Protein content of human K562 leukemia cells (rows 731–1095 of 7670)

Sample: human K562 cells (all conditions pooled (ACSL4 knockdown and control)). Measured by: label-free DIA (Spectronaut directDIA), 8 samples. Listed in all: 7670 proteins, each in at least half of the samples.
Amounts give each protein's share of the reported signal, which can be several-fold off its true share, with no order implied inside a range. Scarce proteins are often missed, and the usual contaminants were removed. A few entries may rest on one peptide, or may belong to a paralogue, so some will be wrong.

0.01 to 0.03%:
- Aladin (AAAS)
- ATP-binding cassette sub-family F member 2 (ABCF2)
- 3-ketoacyl-CoA thiolase, mitochondrial (ACAA2)
- Very long-chain specific acyl-CoA dehydrogenase, mitochondrial (ACADVL)
- Aconitate hydratase, mitochondrial (ACO2)
- Acyl-coenzyme A thioesterase 13 (ACOT13)
- Low molecular weight phosphotyrosine protein phosphatase (ACP1)
- Fatty acid CoA ligase Acsl3 (ACSL3)
- Actin, aortic smooth muscle (ACTA2)
- Beta-actin-like protein 2 (ACTBL2)
- Actin-like protein 6A (ACTL6A)
- Alpha-actinin-1 (ACTN1)
- Alpha-centractin (ACTR1A)
- Actin-related protein 2 (ACTR2)
- Adenylosuccinate lyase (ADSL)
- Mitochondrial inner membrane m-AAA protease component AFG3L2 (AFG3L2)
- Aminoacyl tRNA synthase complex-interacting multifunctional protein 2 (AIMP2)
- Aldo-keto reductase family 1 member A1 (AKR1A1)
- Aldo-keto reductase family 1 member C1 (AKR1C1)
- Delta-1-pyrroline-5-carboxylate synthase (ALDH18A1)
- 4-trimethylaminobutyraldehyde dehydrogenase (ALDH9A1)
- Annexin A11 (ANXA11)
- Annexin A7 (ANXA7)
- Annexin A8 (ANXA8/ANXA8L1)
- AP-1 complex subunit beta-1 (AP1B1)
- AP-2 complex subunit beta (AP2B1)
- AP-2 complex subunit mu (AP2M1)
- AP-2 complex subunit sigma (AP2S1)
- Acylamino-acid-releasing enzyme (APEH)
- ADP-ribosylation factor-like protein 6-interacting protein 4 (ARL6IP4)
- Armadillo repeat-containing X-linked protein 5 (ARMCX5)
- Actin-related protein 2/3 complex subunit 3 (ARPC3)
- Actin-related protein 2/3 complex subunit 5 (ARPC5)
- ATPase family AAA domain-containing protein 3B (ATAD3B)
- ATP synthase F(1) complex subunit epsilon, mitochondrial (ATP5F1E/ATP5F1EP2)
- ATP synthase F(0) complex subunit k, mitochondrial (ATP5MK)
- V-type proton ATPase subunit d 1 (ATP6V0D1)
- V-type proton ATPase catalytic subunit A (ATP6V1A)
- V-type proton ATPase subunit B, brain isoform (ATP6V1B2)
- V-type proton ATPase subunit H (ATP6V1H)
- Ataxin-2-like protein (ATXN2L)
- B-cell receptor-associated protein 31 (BCAP31)
- Transcription factor BTF3 (BTF3)
- Transcription factor BTF3 homolog 4 (BTF3L4)
- Tyrosine-protein kinase BTK (BTK)
- Bystin (BYSL)
- Calcium-binding protein 39 (CAB39)
- Calcium-binding protein 39-like (CAB39L)
- Calpain-2 catalytic subunit (CAPN2)
- Caprin-1 (CAPRIN1)
- F-actin-capping protein subunit alpha-2 (CAPZA2)
- Catalase (CAT)
- Caveolae-associated protein 1 (CAVIN1)
- Cell division cycle and apoptosis regulator protein 1 (CCAR1)
- Cell division cycle 5-like protein (CDC5L)
- Chromodomain-helicase-DNA-binding protein 4 (CHD4)
- Cytoskeleton-associated protein 5 (CKAP5)
- N-acylneuraminate cytidylyltransferase (CMAS)
- CCR4-NOT transcription complex subunit 1 (CNOT1)
- Contactin-associated protein-like 4 (CNTNAP4)
- Procollagen galactosyltransferase 1 (COLGALT1)
- Coatomer subunit gamma-1 (COPG1)
- Coatomer subunit gamma-2 (COPG2)
- COP9 signalosome complex subunit 3 (COPS3)
- Copine-1 (CPNE1)
- Cleavage and polyadenylation specificity factor subunit 2 (CPSF2)
- Cleavage and polyadenylation specificity factor subunit 6 (CPSF6)
- Quinone oxidoreductase (CRYZ)
- Casein kinase II subunit beta (CSNK2B)
- Cleavage stimulation factor subunit 3 (CSTF3)
- C-terminal-binding protein 1 (CTBP1)
- Cullin-4B (CUL4B)
- Cytochrome c1, heme protein, mitochondrial (CYC1)
- ATP-dependent RNA helicase DDX18 (DDX18)
- Probable ATP-dependent RNA helicase DDX23 (DDX23)
- ATP-dependent RNA helicase DDX42 (DDX42)
- Probable ATP-dependent RNA helicase DDX47 (DDX47)
- Dihydrofolate reductase (DHFR)
- H/ACA ribonucleoprotein complex subunit DKC1 (DKC1)
- Dihydrolipoyllysine-residue succinyltransferase component of 2-oxoglutarate dehydrogenase complex, mitochondrial (DLST)
- DnaJ homolog subfamily A member 2 (DNAJA2)
- DnaJ homolog subfamily B member 1 (DNAJB1)
- DnaJ homolog subfamily C member 2 (DNAJC2)
- Dolichol-phosphate mannosyltransferase subunit 1 (DPM1)
- Dipeptidyl peptidase 3 (DPP3)
- Thymidylate kinase (DTYMK)
- Cytoplasmic dynein 1 heavy chain 1 (DYNC1H1)
- Cytoplasmic dynein 1 light intermediate chain 1 (DYNC1LI1)
- Enoyl-CoA hydratase, mitochondrial (ECHS1)
- Enhancer of mRNA-decapping protein 3 (EDC3)
- Enhancer of mRNA-decapping protein 4 (EDC4)
- EH domain-containing protein 1 (EHD1)
- Eukaryotic translation initiation factor 1A, X-chromosomal (EIF1AX)
- Eukaryotic translation initiation factor 1b (EIF1B)
- Translation initiation factor eIF2B subunit gamma (EIF2B3)
- Translation initiation factor eIF2B subunit delta (EIF2B4)
- Eukaryotic translation initiation factor 3 subunit K (EIF3K)
- Eukaryotic translation initiation factor 3 subunit L (EIF3L)
- ER membrane protein complex subunit 1 (EMC1)
- Ribosomal RNA small subunit methyltransferase NEP1 (EMG1)
- Alpha-endosulfine (ENSA)
- Protein 4.1 (EPB41)
- Bifunctional epoxide hydrolase 2 (EPHX2)
- Extended synaptotagmin-1 (ESYT1)
- Exosome complex component RRP41 (EXOSC4)
- Exosome complex component RRP45 (EXOSC9)
- Fatty acid-binding protein 5 (FABP5)
- FAS-associated factor 1 (FAF1)
- Squalene synthase (FDFT1)
- Peptidyl-prolyl cis-trans isomerase FKBP1A (FKBP1A)
- Peptidyl-prolyl cis-trans isomerase FKBP2 (FKBP2)
- Peptidyl-prolyl cis-trans isomerase FKBP3 (FKBP3)
- Peptidyl-prolyl cis-trans isomerase FKBP5 (FKBP5)
- Filamin-C (FLNC)
- RNA-binding protein FXR1 (FXR1)
- RNA-binding protein FXR2 (FXR2)
- Galactose mutarotase (GALM)
- H/ACA ribonucleoprotein complex subunit 1 (GAR1)
- Gem-associated protein 5 (GEMIN5)
- ATPase GET3 (GET3)
- Glutamine--fructose-6-phosphate aminotransferase [isomerizing] 1 (GFPT1)
- Gamma-glutamylcyclotransferase (GGCT)
- Growth hormone-inducible transmembrane protein (GHITM)
- GMP reductase 1 (GMPR)
- COP9 signalosome complex subunit 1 (GPS1)
- Growth factor receptor-bound protein 2 (GRB2)
- Eukaryotic peptide chain release factor GTP-binding subunit ERF3A (GSPT1)
- Glutathione S-transferase kappa 1 (GSTK1)
- GTP-binding protein 4 (GTPBP4)
- Histone H2A type 2-B (H2AC21)
- Very-long-chain (3R)-3-hydroxyacyl-CoA dehydratase 3 (HACD3)
- Host cell factor 1 (HCFC1)
- Hexokinase-1 (HK1)
- Signal peptide peptidase (HM13)
- High mobility group protein B3 (HMGB3)
- Hydroxymethylglutaryl-CoA synthase, cytoplasmic (HMGCS1)
- Heterogeneous nuclear ribonucleoprotein H3 (HNRNPH3)
- Heterogeneous nuclear ribonucleoprotein U-like protein 1 (HNRNPUL1)
- Heterochromatin protein 1-binding protein 3 (HP1BP3)
- Peroxisomal multifunctional enzyme type 2 (HSD17B4)
- Heat shock 70 kDa protein 14 (HSPA14)
- Heat shock 70 kDa protein 4L (HSPA4L)
- Hypoxia up-regulated protein 1 (HYOU1)
- Inhibitor of Bruton tyrosine kinase (IBTK)
- Mitochondrial inner membrane protease subunit 2 (IMMP2L)
- Inositol monophosphatase 1 (IMPA1)
- Importin-4 (IPO4)
- Ras GTPase-activating-like protein IQGAP1 (IQGAP1)
- Inositol-3-phosphate synthase 1 (ISYNA1)
- Jupiter microtubule associated homolog 2 (JPT2)
- Kinesin-like protein KIF2A (KIF2A)
- Glutathione S-transferase LANCL1 (LANCL1)
- Leukotriene A-4 hydrolase (LTA4H)
- Putative RNA-binding protein Luc7-like 1 (LUC7L)
- Luc7-like protein 3 (LUC7L3)
- Acyl-protein thioesterase 1 (LYPLA1)
- Protein mago nashi homolog 2 (MAGOHB)
- Mucosa-associated lymphoid tissue lymphoma translocation protein 1 (MALT1)
- Dual specificity mitogen-activated protein kinase kinase 1 (MAP2K1)
- Mitogen-activated protein kinase kinase kinase 19 (MAP3K19)
- Microtubule-associated protein 4 (MAP4)
- Microtubule-associated protein RP/EB family member 1 (MAPRE1)
- Methionine--tRNA ligase, cytoplasmic (MARS1)
- Methionine adenosyltransferase 2 subunit beta (MAT2B)
- Membrane-bound acylglycerophosphatidylinositol O-acyltransferase MBOAT7 (MBOAT7)
- NAD-dependent malic enzyme, mitochondrial (ME2)
- Protein N-lysine methyltransferase METTL21A (METTL21A)
- Mannosyl-oligosaccharide glucosidase (MOGS)
- Mannose-P-dolichol utilization defect 1 protein (MPDU1)
- Small ribosomal subunit protein mS27 (MRPS27)
- Small ribosomal subunit protein mS34 (MRPS34)
- ATP synthase F(0) complex subunit a (MT-ATP6)
- Metastasis-associated protein MTA3 (MTA3)
- Monofunctional C1-tetrahydrofolate synthase, mitochondrial (MTHFD1L)
- Bifunctional methylenetetrahydrofolate dehydrogenase/cyclohydrolase, mitochondrial (MTHFD2)
- Exosome RNA helicase MTR4 (MTREX)
- Myb-binding protein 1A (MYBBP1A)
- N-alpha-acetyltransferase 15, NatA auxiliary subunit (NAA15)
- RNA cytidine acetyltransferase (NAT10)
- Nuclear cap-binding protein subunit 1 (NCBP1)
- NADH dehydrogenase [ubiquinone] 1 alpha subcomplex subunit 13 (NDUFA13)
- NADH-ubiquinone oxidoreductase 75 kDa subunit, mitochondrial (NDUFS1)
- Ubiquitin-like protein NEDD8 (NEDD8)
- H/ACA ribonucleoprotein complex subunit 2 (NHP2)
- Glycylpeptide N-tetradecanoyltransferase 1 (NMT1)
- NAD(P) transhydrogenase, mitochondrial (NNT)
- Nucleolar protein 58 (NOP58)
- Nucleoplasmin-3 (NPM3)
- Sterol-4-alpha-carboxylate 3-dehydrogenase, decarboxylating (NSDHL)
- NSFL1 cofactor p47 (NSFL1C)
- NudC domain-containing protein 1 (NUDCD1)
- Nuclear pore complex protein Nup107 (NUP107)
- Oxysterol-binding protein 1 (OSBP)
- Ubiquitin thioesterase OTUB1 (OTUB1)
- Serine/threonine-protein kinase OSR1 (OXSR1)
- Polyadenylate-binding protein 1-like (PABPC1L)
- Serine/threonine-protein kinase PAK 2 (PAK2)
- Bifunctional 3'-phosphoadenosine 5'-phosphosulfate synthase 1 (PAPSS1)
- PAX3- and PAX7-binding protein 1 (PAXBP1)
- Phosphoenolpyruvate carboxykinase [GTP], mitochondrial (PCK2)
- Programmed cell death protein 10 (PDCD10)
- Pyruvate dehydrogenase E1 component subunit alpha, somatic form, mitochondrial (PDHA1)
- Pyruvate dehydrogenase E1 component subunit beta, mitochondrial (PDHB)
- PDZ and LIM domain protein 1 (PDLIM1)
- Pescadillo homolog (PES1)
- Phosphoribosylformylglycinamidine synthase (PFAS)
- Phosphopentomutase (PGM2)
- PITH domain-containing protein 1 (PITHD1)
- Phosphatidylinositol transfer protein beta isoform (PITPNB)
- 5'-3' exonuclease PLD3 (PLD3)
- Mitochondrial-processing peptidase subunit alpha (PMPCA)
- Polyribonucleotide nucleotidyltransferase 1, mitochondrial (PNPT1)
- DNA-directed RNA polymerases I and III subunit RPAC1 (POLR1C)
- DNA-directed RNA polymerase I subunit RPA34 (POLR1G)
- NADPH--cytochrome P450 reductase (POR)
- POTE ankyrin domain family member F (POTEF)
- Amidophosphoribosyltransferase (PPAT)
- Peptidyl-prolyl cis-trans isomerase D (PPID)
- Peptidyl-prolyl cis-trans isomerase F, mitochondrial (PPIF)
- Peptidyl-prolyl cis-trans isomerase H (PPIH)
- Protein phosphatase 1G (PPM1G)
- Serine/threonine-protein phosphatase PP1-beta catalytic subunit (PPP1CB)
- Serine/threonine-protein phosphatase 2A 55 kDa regulatory subunit B alpha isoform (PPP2R2A)
- Polyglutamine-binding protein 1 (PQBP1)
- Peroxiredoxin-5, mitochondrial (PRDX5)
- Glucosidase 2 subunit beta (PRKCSH)
- Protein arginine N-methyltransferase 1 (PRMT1)
- U4/U6 small nuclear ribonucleoprotein Prp3 (PRPF3)
- U4/U6 small nuclear ribonucleoprotein Prp31 (PRPF31)
- Pre-mRNA-processing factor 40 homolog A (PRPF40A)
- Pre-mRNA-processing factor 6 (PRPF6)
- Ribose-phosphate pyrophosphokinase 2 (PRPS2)
- Protein PRRC2A (PRRC2A)
- PC4 and SFRS1-interacting protein (PSIP1)
- 26S proteasome regulatory subunit 10B (PSMC6)
- 26S proteasome non-ATPase regulatory subunit 4 (PSMD4)
- 26S proteasome non-ATPase regulatory subunit 6 (PSMD6)
- 26S proteasome non-ATPase regulatory subunit 7 (PSMD7)
- Proteasome inhibitor PI31 subunit (PSMF1)
- Serine/threonine-protein phosphatase 2A activator (PTPA)
- Tyrosine-protein phosphatase non-receptor type 1 (PTPN1)
- Peptidyl-tRNA hydrolase 2, mitochondrial (PTRH2)
- Poly(U)-binding-splicing factor PUF60 (PUF60)
- Ras-related protein Rab-10 (RAB10)
- Ras-related protein Rab-11B (RAB11B)
- Ras-related protein Rab-14 (RAB14)
- Putative Ras-related protein Rab-1C (RAB1C)
- Ras-related protein Rab-27A (RAB27A)
- Ras-related protein Rab-2A (RAB2A)
- Ras-related C3 botulinum toxin substrate 2 (RAC2)
- RNA-binding protein 14 (RBM14)
- RNA-binding protein 25 (RBM25)
- RNA-binding protein 4B (RBM4B)
- Replication factor C subunit 2 (RFC2)
- Rhox homeobox family member 2 (RHOXF2)
- Ribonuclease inhibitor (RNH1)
- RNA-binding protein RO60 (RO60)
- Large ribosomal subunit protein eL21 (RPL21)
- Large ribosomal subunit protein eL32 (RPL32)
- Large ribosomal subunit protein eL39 (RPL39/RPL39P5)
- Large ribosomal subunit protein P2 (RPLP2)
- Ribonucleoside-diphosphate reductase large subunit (RRM1)
- RRP12-like protein (RRP12)
- Ribosomal RNA processing protein 1 homolog B (RRP1B)
- Phosphatidylinositol-3-phosphatase SAC1 (SACM1L)
- SUMO-activating enzyme subunit 1 (SAE1)
- Scaffold attachment factor B1 (SAFB)
- SAM domain-containing protein SAMSN-1 (SAMSN1)
- Histone deacetylase complex subunit SAP18 (SAP18)
- Protein SCAF11 (SCAF11)
- Succinate dehydrogenase [ubiquinone] iron-sulfur subunit, mitochondrial (SDHB)
- Protein transport protein Sec24C (SEC24C)
- Protein transport protein Sec31A (SEC31A)
- Protein transport protein Sec61 subunit alpha isoform 1 (SEC61A1)
- Septin-2 (SEPTIN2)
- Septin-7 (SEPTIN7)
- Leukocyte elastase inhibitor (SERPINB1)
- Serpin B8 (SERPINB8)
- Serpin B9 (SERPINB9)
- Splicing factor 1 (SF1)
- Splicing factor 3A subunit 3 (SF3A3)
- Monocarboxylate transporter 1 (SLC16A1)
- Mitochondrial 2-oxoglutarate/malate carrier protein (SLC25A11)
- Mitochondrial adenyl nucleotide antiporter SLC25A24 (SLC25A24)
- SWI/SNF-related matrix-associated actin-dependent regulator of chromatin subfamily A member 5 (SMARCA5)
- SWI/SNF complex subunit SMARCC1 (SMARCC1)
- Structural maintenance of chromosomes protein 1A (SMC1A)
- Structural maintenance of chromosomes protein 2 (SMC2)
- Structural maintenance of chromosomes protein 3 (SMC3)
- Structural maintenance of chromosomes protein 4 (SMC4)
- U5 small nuclear ribonucleoprotein 200 kDa helicase (SNRNP200)
- U5 small nuclear ribonucleoprotein 40 kDa protein (SNRNP40)
- Small nuclear ribonucleoprotein F (SNRPF)
- Putative small nuclear ribonucleoprotein G-like protein 15 (SNRPGP15/SNRPG)
- NHP2-like protein 1 (SNU13)
- SNW domain-containing protein 1 (SNW1)
- Sorting nexin-3 (SNX3)
- Signal recognition particle subunit SRP68 (SRP68)
- Signal recognition particle receptor subunit beta (SRPRB)
- Serine/arginine-rich splicing factor 11 (SRSF11)
- Serine/arginine-rich splicing factor 9 (SRSF9)
- Translocon-associated protein subunit alpha (SSR1)
- Translocon-associated protein subunit gamma (SSR3)
- Signal transducer and activator of transcription 5A (STAT5A)
- Stromal interaction molecule 1 (STIM1)
- Stomatin-like protein 2, mitochondrial (STOML2)
- Serine-threonine kinase receptor-associated protein (STRAP)
- SURP and G-patch domain-containing protein 2 (SUGP2)
- Small ubiquitin-related modifier 3 (SUMO3)
- Synaptogyrin-2 (SYNGR2)
- Transcription initiation factor TFIID subunit 1 (TAF1)
- TAR DNA-binding protein 43 (TARDBP)
- Threonine--tRNA ligase 2, cytoplasmic (TARS3)
- Transcription elongation regulator 1 (TCERG1)
- Treacle protein (TCOF1)
- Transcription factor A, mitochondrial (TFAM)
- THO complex subunit 2 (THOC2)
- Thimet oligopeptidase (THOP1)
- Cytotoxic granule associated RNA binding protein TIA1 (TIA1)
- Nucleolysin TIAR (TIAL1)
- Mitochondrial import inner membrane translocase subunit TIM44 (TIMM44)
- Translation machinery-associated protein 7 (TMA7)
- Thioredoxin-related transmembrane protein 1 (TMX1)
- Mitochondrial import receptor subunit TOM20 homolog (TOMM20)
- Mitochondrial import receptor subunit TOM70 (TOMM70)
- Tripeptidyl-peptidase 1 (TPP1)
- Tripeptidyl-peptidase 2 (TPP2)
- Nucleoprotein TPR (TPR)
- Transformer-2 protein homolog alpha (TRA2A)
- Pachytene checkpoint protein 2 homolog (TRIP13)
- tRNA methyltransferase 10 homolog C (TRMT10C)
- tRNA (uracil-5-)-methyltransferase homolog A (TRMT2A)
- Translin (TSN)
- Tubulin alpha-1C chain (TUBA1C)
- Tubulin beta-4A chain (TUBB4A)
- Thioredoxin domain-containing protein 17 (TXNDC17)
- Thioredoxin reductase 1, cytoplasmic (TXNRD1)
- Ubiquitin-associated protein 2-like (UBAP2L)
- SUMO-conjugating enzyme UBC9 (UBE2I)
- NEDD8-conjugating enzyme Ubc12 (UBE2M)
- Ubiquitin-conjugating enzyme E2 variant 2 (UBE2V2)
- Ubiquitin-like domain-containing CTD phosphatase 1 (UBLCP1)
- UBX domain-containing protein 1 (UBXN1)
- Ubiquitin carboxyl-terminal hydrolase isozyme L5 (UCHL5)
- Ubiquitin recognition factor in ER-associated degradation protein 1 (UFD1)
- UTP--glucose-1-phosphate uridylyltransferase (UGP2)
- Uridine 5'-monophosphate synthase (UMPS)
- Cytochrome b-c1 complex subunit 9 (UQCR10)
- Cytochrome b-c1 complex subunit 2, mitochondrial (UQCRC2)
- Nucleolar pre-ribosomal-associated protein 1 (URB1)
- General vesicular transport factor p115 (USO1)
- Ubiquitin carboxyl-terminal hydrolase 10 (USP10)
- Ubiquitin carboxyl-terminal hydrolase 15 (USP15)
- Ubiquitin carboxyl-terminal hydrolase 5 (USP5)
- Guanine nucleotide exchange factor VAV2 (VAV2)
- Vacuolar protein sorting-associated protein 33A (VPS33A)
- Vacuolar protein sorting-associated protein VTA1 homolog (VTA1)
- WW domain-binding protein 11 (WBP11)
- WD repeat-containing protein 18 (WDR18)
- Exportin-5 (XPO5)
- Y-box-binding protein 3 (YBX3)
- Zinc finger CCCH domain-containing protein 15 (ZC3H15)
- Zinc finger CCCH domain-containing protein 6 (ZC3H6)
- Zinc finger CCCH-type antiviral protein 1 (ZC3HAV1)
- Zinc finger protein 444 (ZNF444)